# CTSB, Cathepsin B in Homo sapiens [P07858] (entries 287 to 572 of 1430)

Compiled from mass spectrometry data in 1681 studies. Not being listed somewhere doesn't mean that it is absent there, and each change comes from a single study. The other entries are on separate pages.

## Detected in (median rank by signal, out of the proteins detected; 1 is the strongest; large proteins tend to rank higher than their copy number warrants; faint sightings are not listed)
amniotic fluid cells; no. 280 of 1800 (3 studies, 270 to 360)
skull; no. 430 of 4200 (2 studies, 290 to 570)
UMRC-2 cells; no. 330 of 2400 (1 study)
AsPC-1 cells; no. 420 of 4000 (3 studies, 97 to 800)
BEAS-2B cells; no. 340 of 2500 (3 studies, 200 to 640)
tumor interstitial fluid; no. 320 of 2200 (1 study)
ovarian carcinoma; no. 440 of 4400 (1 study)
intracellular in epithelial cells (Pseudomonas aeruginosa with Homo sapiens); no. 440 of 4200 (1 study)
pelvis bone marrow; no. 500 of 5500 (1 study)
SKOV3-IP1 cells; no. 530 of 6300 (1 study)
neuroblastoma cells; no. 420 of 3800 (1 study)
SK-N-SH cells (Homo sapiens with West Nile virus); no. 390 of 3200 (1 study)
NIH:OVCAR-3 cells; no. 490 of 4900 (1 study)
right atrial appendage; no. 440 of 3900 (1 study)
liver sinusoidal endothelial cells; no. 580 of 6800 (1 study)
mature monocyte-derived dendritic cells (Homo sapiens with human herpesvirus 2); no. 440 of 3800 (1 study)
valve interstitial cells; no. 620 of 7600 (1 study)
endothelial cells; no. 370 of 2700 (2 studies, 160 to 570)
OVSAHO cells; no. 500 of 5000 (1 study)
H1975 cells; no. 390 of 3000 (1 study)
prostate; no. 360 of 2500 (4 studies, 180 to 480)
cerebral cortex; no. 530 of 5500 (5 studies, 510 to 1200)
high-grade glioma; no. 420 of 3500 (2 studies, 370 to 480)
olfactory mucosa; no. 420 of 3300 (1 study)
RPMI-8226 cells; no. 510 of 4900 (3 studies, 76 to 830)
jejunal enteroids; no. 600 of 6700 (1 study)
hepatocytes; no. 440 of 3500 (7 studies, 200 to 670)
kidney; no. 390 of 2700 (10 studies, middle half 270 to 420)
right atrium; no. 540 of 5200 (2 studies, 420 to 660)
fibroblasts (Homo sapiens with Human betaherpesvirus 5); no. 610 of 6900 (1 study)
peripheral blood leukemia cells; no. 560 of 5600 (3 studies, 470 to 570)
brainstem organoids; no. 410 of 3000 (1 study)
2-cell embryo; no. 590 of 6100 (1 study)
saliva; no. 210 of 750 (12 studies, middle half 170 to 280)
epidermis of skin equivalent; no. 460 of 3700 (1 study)
HBEC3-KT cells; no. 510 of 4600 (1 study)
intrahepatic cholangiocarcinoma cell lines; no. 390 of 2700 (1 study)
intestine; no. 370 of 2400 (2 studies, 350 to 380)
pancreatic duct-like organoids; no. 540 of 5200 (2 studies, 290 to 790)
anus; no. 380 of 2600 (1 study)
NCH82 cells; no. 390 of 2600 (1 study)
kidney tubulointerstitium; no. 630 of 6800 (1 study)
arterial media; no. 200 of 670 (1 study)
MFM223 and MDA-MB-231 cells; no. 640 of 6900 (1 study)
AML cells; no. 600 of 6000 (3 studies, 400 to 750)
infrarenal aorta; no. 380 of 2300 (1 study)
Calu-3 cells (Homo sapiens with Severe acute respiratory syndrome coronavirus 2); no. 670 of 7400 (4 studies, 500 to 1700)
vitreous humor; no. 190 of 600 (4 studies, 140 to 250)
subcutaneous adipose tissue; no. 440 of 3100 (4 studies, 330 to 860)
craniopharyngioma; no. 470 of 3600 (1 study)
gingival crevicular fluid (Homo sapiens with microbial community); no. 390 of 2500 (1 study)
GAMG cells; no. 660 of 7000 (2 studies, 550 to 770)
ovary; no. 480 of 3600 (2 studies)
OE19 cells; no. 450 of 3200 (1 study)
aqueous humor; no. 220 of 740 (6 studies, 150 to 310)
gastric cancer cell lines; no. 700 of 7500 (1 study)
peripheral blood AML blasts; no. 600 of 5500 (1 study)
ERα-CALUX cells; no. 550 of 4700 (1 study)
HCCLM3 cells; no. 620 of 5800 (1 study)
seminal plasma; no. 97 of 140 (1 study)
LS180 cells; no. 840 of 11000 (1 study)
adrenal gland; no. 640 of 6300 (3 studies, 520 to 4300)
bronchoalveolar lavage fluid; no. 350 of 1800 (5 studies, 59 to 740)
fibroblasts (Homo sapiens with human cytomegalovirus); no. 660 of 6600 (1 study)
SK-N-BE(2) cells; no. 660 of 6600 (2 studies, 560 to 760)
HFF cells infected with parasites (Toxoplasma gondii with Homo sapiens); no. 520 of 4000 (1 study)
lens capsule; no. 210 of 680 (2 studies, 150 to 280)
heart; no. 440 of 2800 (5 studies, 290 to 1000)
left ventricle; no. 590 of 5000 (5 studies, 340 to 830)
AC16 cells (Homo sapiens with Severe acute respiratory syndrome coronavirus 2); no. 550 of 4400 (1 study)
visceral adipose tissue; no. 400 of 2300 (3 studies, 320 to 1000)
H1299 cells; no. 720 of 7300 (3 studies, 210 to 1600)
trophectoderm stem cells; no. 460 of 3000 (1 study)
seminal vesicle; no. 360 of 1800 (1 study)
jejunal mucosa; no. 680 of 6400 (1 study)
Hs 578T cells; no. 640 of 5600 (2 studies, 510 to 770)
OPM-2 cells; no. 770 of 8100 (1 study)
MCF10A cells; no. 500 of 3400 (9 studies, middle half 190 to 590)
H1944 cells; no. 450 of 2700 (1 study)
cerebrospinal fluid; no. 240 of 760 (28 studies, middle half 180 to 300)
exocrine pancreas; no. 660 of 5800 (2 studies, 410 to 910)
acute myeloid leukemia cells; no. 570 of 4300 (1 study)
Panc-1 cells; no. 660 of 5600 (8 studies, middle half 460 to 770)
oral squamous cell carcinoma; no. 590 of 4600 (1 study)
enteroids; no. 700 of 6300 (1 study)
esophageal epithelium; no. 440 of 2500 (1 study)
iPSC-derived astrocytes (Homo sapiens with JC polyomavirus); no. 770 of 7600 (1 study)
synovial fluid; no. 200 of 490 (1 study)
brainstem; no. 570 of 4000 (1 study)
OKF6/TERT1 cells; no. 580 of 4100 (1 study)
medulloblastoma; no. 800 of 7700 (2 studies, 570 to 1000)
paraganglioma; no. 530 of 3500 (1 study)
mature monocyte-derived dendritic cells (Homo sapiens with human herpesvirus 1); no. 560 of 3800 (1 study)
intestinal organoids; no. 310 of 1200 (2 studies, 13 to 610)
U251 cells; no. 670 of 5400 (3 studies, 360 to 770)
WM239A cells; no. 780 of 7200 (1 study)
LP-1 cells; no. 830 of 8100 (1 study)
drain fluid; no. 350 of 1500 (1 study)
bile; no. 410 of 2000 (2 studies, 400 to 420)
naive pluripotent stem cells; no. 600 of 4300 (1 study)
vertebra bone marrow; no. 680 of 5400 (1 study)
brain organoids (Homo sapiens with Oropouche virus); no. 670 of 5200 (1 study)
left ventricle myocardium; no. 480 of 2700 (3 studies, 170 to 1300)
colon goblet cells; no. 760 of 6800 (1 study)
induced regulatory T cells; no. 550 of 3500 (1 study)
UT-7 cells; no. 720 of 5900 (1 study)
fibroblastic foci; no. 420 of 2000 (2 studies, 310 to 530)
HFFF-TERT fibroblasts; no. 780 of 6900 (2 studies, 760 to 800)
A549 cells; no. 740 of 6200 (31 studies, middle half 460 to 1000)
SH-SY5Y cells; no. 800 of 7100 (16 studies, middle half 380 to 1500)
AGS cells; no. 690 of 5300 (3 studies, 380 to 710)
decidua; no. 420 of 1900 (1 study)
skull bone marrow; no. 630 of 4300 (1 study)
colorectal adenoma; no. 690 of 5200 (2 studies, 260 to 1100)
Caco-2 cells (Homo sapiens with Severe acute respiratory syndrome coronavirus 2); no. 690 of 5100 (4 studies, 600 to 1000)
adipose-derived stem cells; no. 540 of 3100 (1 study)
cerebral arteries; no. 200 of 430 (1 study)
substantia nigra; no. 550 of 3200 (4 studies, 300 to 620)
BLM cells; no. 850 of 7700 (1 study)
A549 cells (Homo sapiens with Human adenovirus C serotype 5); no. 730 of 5600 (1 study)
LX-2 cells; no. 840 of 7300 (2 studies, 370 to 1300)
articular cartilage; no. 610 of 3800 (2 studies, 270 to 950)
induced neurons; no. 760 of 5900 (5 studies, 320 to 2600)
colon; no. 590 of 3500 (10 studies, middle half 420 to 700)
AC16 cells; no. 800 of 6500 (2 studies, 600 to 1000)
NCI-H838 cells; no. 560 of 3100 (1 study)
upper respiratory tract swabs (Homo sapiens with Severe acute respiratory syndrome coronavirus 2); no. 350 of 1200 (1 study)
memory T cells; no. 750 of 5500 (1 study)
kidney tubules; no. 710 of 5000 (1 study)
KYSE-270 cells; no. 920 of 8300 (1 study)
tubulointerstitium; no. 360 of 1300 (1 study)
patient-derived glioblastoma cells; no. 650 of 4100 (1 study)
RH36 cells; no. 670 of 4300 (1 study)
UM-UC-3 cells; no. 660 of 4100 (2 studies, 610 to 710)
CD34+ hematopoietic stem/progenitor cells; no. 860 of 7000 (1 study)
epidermis; no. 390 of 1400 (4 studies, 260 to 1100)
LGG275 astrocytoma cells; no. 750 of 5300 (1 study)
RPE1 cells; no. 560 of 3000 (6 studies, 240 to 630)
mitral valve; no. 450 of 1900 (2 studies, 370 to 520)
thoracic aorta; no. 850 of 6800 (1 study)
Mono-Mac-6 cells; no. 810 of 6000 (1 study)
SK-MEL-147 cells; no. 930 of 8000 (1 study)
right ventricle myocardium; no. 540 of 2600 (1 study)
HPNE cells; no. 740 of 4900 (1 study)
HFFF-TERT fibroblasts (Homo sapiens with Vaccinia virus); no. 880 of 6900 (2 studies, 640 to 1100)
endometrial organoids; no. 340 of 1100 (1 study)
alveoli; no. 400 of 1400 (1 study)
glomeruli; no. 430 of 1600 (3 studies, 220 to 690)
U2OS cells; no. 740 of 4800 (20 studies, middle half 390 to 1000)
coronary artery; no. 320 of 880 (1 study)
CD4+CCR6+ T cells; no. 760 of 5000 (1 study)
SW480 cells; no. 870 of 6500 (9 studies, middle half 440 to 1200)
Huh7 cells (Homo sapiens with Severe acute respiratory syndrome coronavirus 2); no. 840 of 5900 (2 studies, 670 to 1000)
intervertebral disc (Homo sapiens with Mycobacterium tuberculosis); no. 410 of 1400 (1 study)
A549 cells (Homo sapiens with Influenza A virus); no. 930 of 7100 (4 studies, 65 to 1200)
intestinal epithelial cell monolayers; no. 820 of 5500 (1 study)
ileal surface epithelium; no. 360 of 1100 (1 study)
A549 cells (Homo sapiens with Severe acute respiratory syndrome coronavirus 2); no. 710 of 4100 (4 studies, 530 to 990)
hair shaft; no. 240 of 440 (1 study)
1321N1 cells; no. 1200 of 11000 (1 study)
HaCaT cells; no. 560 of 2500 (9 studies, middle half 480 to 730)
Caki-1 cells; no. 530 of 2200 (3 studies, 360 to 1200)
heart left ventricle; no. 630 of 3100 (5 studies, 370 to 860)
terminal ileum; no. 440 of 1500 (1 study)
small airway; no. 580 of 2600 (1 study)
SU.86.86 cells; no. 1000 of 7900 (1 study)
OMM2.3 cells; no. 650 of 3300 (1 study)
medulla oblongata; no. 610 of 2900 (1 study)
MDA-MB-435 cells; no. 510 of 2000 (1 study)
pancreatic tumor stroma; no. 500 of 1900 (1 study)
MDA-MB-436 cells; no. 460 of 1600 (1 study)
pancreatic stellate cells; no. 580 of 2600 (2 studies, 63 to 1100)
brain capillary; no. 230 of 390 (1 study)
tumor; no. 900 of 6200 (1 study)
H4 cells; no. 820 of 5100 (1 study)
hESC-derived organoids; no. 970 of 7200 (1 study)
mammary xenograft tumor (Homo sapiens with Mus musculus); no. 1000 of 8100 (1 study)
LNCaP cells; no. 890 of 6000 (7 studies, 480 to 1700)
bone marrow; no. 710 of 3800 (2 studies, 430 to 1000)
MIA PaCa-2 cells; no. 830 of 5100 (13 studies, middle half 680 to 1000)
bile duct; no. 610 of 2800 (2 studies, 300 to 920)
medulloblastoma tumor; no. 1100 of 8300 (1 study)
HEK293 Flp-In cells; no. 1100 of 8400 (1 study)
oocytes; no. 510 of 1900 (1 study)
RD cells; no. 1000 of 7700 (2 studies, 920 to 1100)
MM6 cells; no. 910 of 5900 (1 study)
colon submucosa/wall; no. 660 of 3000 (1 study)
LS174T cells; no. 820 of 4700 (2 studies, 770 to 880)
pancreatic neuroendocrine neoplasm; no. 1000 of 7000 (1 study)
gingival crevicular fluid; no. 360 of 880 (1 study)
WPMY-1 cells; no. 670 of 3100 (1 study)
HFFF-TERT fibroblasts (Homo sapiens with human cytomegalovirus); no. 920 of 5800 (1 study)
bronchoalveolar lavage fluid (Homo sapiens with Severe acute respiratory syndrome coronavirus 2); no. 330 of 720 (1 study)
trophectoderm-like cells; no. 1100 of 8600 (1 study)
mammary epithelial and breast cancer cell lines; no. 800 of 4300 (1 study)
HT-29 cells; no. 1100 of 7500 (5 studies, 840 to 2700)
dorsolateral prefrontal cortex; no. 650 of 2800 (1 study)
ES-2 cells; no. 850 of 4800 (1 study)
urinary bladder; no. 680 of 3100 (2 studies, 450 to 910)
esophagus; no. 640 of 2800 (6 studies, 200 to 770)
143B cells; no. 830 of 4500 (1 study)
glioblastoma stem cells; no. 670 of 2900 (2 studies, 660 to 680)
neurons; no. 930 of 5800 (1 study)
Patu-T cells; no. 650 of 2800 (1 study)
pancreatic tumor epithelium; no. 690 of 3200 (1 study)
CaOV3 cells; no. 880 of 5000 (1 study)
OCI-AML5 cells; no. 960 of 5900 (1 study)
neural progenitor cells; no. 940 of 5700 (5 studies, 300 to 1200)
Huh7 cells; no. 1000 of 7000 (12 studies, middle half 770 to 1600)
hippocampus; no. 810 of 4100 (4 studies, 690 to 1400)
gingiva; no. 480 of 1400 (1 study)
THP-1 cells; no. 840 of 4400 (17 studies, middle half 650 to 1200)
anterior lens capsule; no. 930 of 5500 (1 study)
gastric tumor tissue; no. 490 of 1500 (1 study)
SK-N-BE(2)-C cells; no. 870 of 4700 (1 study)
synovial membrane; no. 1100 of 7000 (1 study)
pluripotent stem cell-derived neurons; no. 810 of 4100 (1 study)
olfactory neuroepithelial cells; no. 690 of 2900 (1 study)
CFPAC-1 cells; no. 600 of 2200 (2 studies, 440 to 750)
451Lu cells; no. 800 of 4000 (1 study)
tonsil; no. 770 of 3600 (2 studies, 400 to 1100)
A-498 cells; no. 940 of 5300 (2 studies, 670 to 1200)
NCI-H2030 cells; no. 970 of 5600 (2 studies, 950 to 990)
pancreatic cancer cells; no. 1000 of 6300 (3 studies, 200 to 1700)
HMEC-1 cells; no. 750 of 3300 (1 study)
BT-549 cells; no. 1000 of 5900 (4 studies, 270 to 1800)
NCI-H1650 cells; no. 750 of 3300 (1 study)
nasal mucosa; no. 640 of 2400 (2 studies, 210 to 1100)
buccal epithelial cells; no. 280 of 440 (1 study)
MM.1S cells; no. 980 of 5600 (8 studies, middle half 870 to 1300)
bone marrow plasma cells; no. 920 of 4900 (2 studies, 350 to 1500)
Huh7 cells (Homo sapiens with MERS coronavirus); no. 1100 of 6900 (1 study)
maternal-fetal contact region; no. 460 of 1200 (1 study)
iPSC-derived neurons; no. 1100 of 6800 (6 studies, 410 to 2800)
neural stem cell spheroids; no. 680 of 2600 (1 study)
frontal cortex; no. 800 of 3700 (5 studies, 380 to 1500)
cerebellar cortex; no. 520 of 1500 (1 study)
H226 cells; no. 750 of 3100 (1 study)
JSQ-3 cells; no. 760 of 3300 (1 study)
teratoma; no. 790 of 3400 (1 study)
HPAC cells; no. 660 of 2400 (3 studies, 660 to 1700)
H460 cells; no. 930 of 4800 (2 studies, 860 to 1000)
glioblastoma tumor; no. 760 of 3100 (1 study)
cerebellum; no. 830 of 3700 (5 studies, 450 to 940)
dermis; no. 650 of 2300 (3 studies, 370 to 1400)
retina; no. 870 of 4100 (2 studies, 580 to 1200)
SUM159PT cells; no. 1000 of 5600 (6 studies, 610 to 3600)
activated CD4+ T cells; no. 800 of 3400 (1 study)
KMS-34 cells; no. 930 of 4700 (1 study)
BxPC-3 cells; no. 790 of 3400 (2 studies, 790 to 800)
OMM2.5 cells; no. 800 of 3400 (1 study)
luminal progenitor cells; no. 1100 of 5800 (1 study)
CHP-212 cells; no. 600 of 1900 (1 study)
MEL202 R625G-DEG cells; no. 1200 of 7900 (1 study)
ECRF24 cells; no. 800 of 3300 (1 study)
SK-N-BE(2) cells (Homo sapiens with Human alphaherpesvirus 3); no. 1000 of 5600 (1 study)
NCI-H1975 cells; no. 1000 of 5500 (2 studies, 810 to 1200)
OE33 cells; no. 950 of 4600 (2 studies, 680 to 1200)
cervix; no. 300 of 460 (1 study)
Huh7 cells (Homo sapiens with Dengue virus); no. 600 of 1800 (1 study)
adipocytes; no. 860 of 3700 (2 studies, 550 to 1200)
brain; no. 950 of 4500 (4 studies, 820 to 1100)
SET-2 cells; no. 1100 of 5900 (1 study)
blood plasma; no. 390 of 740 (4 studies, 59 to 610)
cortical neurons; no. 660 of 2200 (1 study)
UPMM2 cells; no. 780 of 3000 (1 study)
ACHN cells; no. 840 of 3400 (1 study)
prostate cancer cells; no. 1200 of 7100 (3 studies, 1000 to 1800)
NB1 cells; no. 1300 of 8300 (2 studies, 890 to 1700)
MCF7 and T47D cells; no. 1200 of 7400 (1 study)
HK-2 cells (Homo sapiens with Severe acute respiratory syndrome coronavirus 2); no. 950 of 4300 (1 study)
NT2 cells; no. 1100 of 6100 (2 studies, 1000 to 1200)
breast milk; no. 310 of 460 (1 study)
double-positive cells; no. 1100 of 5800 (1 study)
Huh-7 Lunet cells; no. 760 of 2700 (1 study)
lymph node perfusate; no. 560 of 1500 (1 study)
skin; no. 640 of 1900 (14 studies, middle half 300 to 730)
cerebral organoids; no. 1100 of 5400 (9 studies, middle half 530 to 1200)
giant cell tumor of bone cells; no. 1200 of 7000 (1 study)
HCC827 cells; no. 1000 of 4500 (2 studies, 660 to 1300)
SW620 cells; no. 1200 of 6500 (5 studies, 960 to 2000)
MOLM-13 cells; no. 1000 of 4800 (4 studies, 790 to 1200)
pancreatic stroma; no. 670 of 2000 (1 study)
UPMD2 cells; no. 840 of 3200 (1 study)
brain parenchyma; no. 360 of 570 (1 study)
BT12 cells; no. 730 of 2400 (1 study)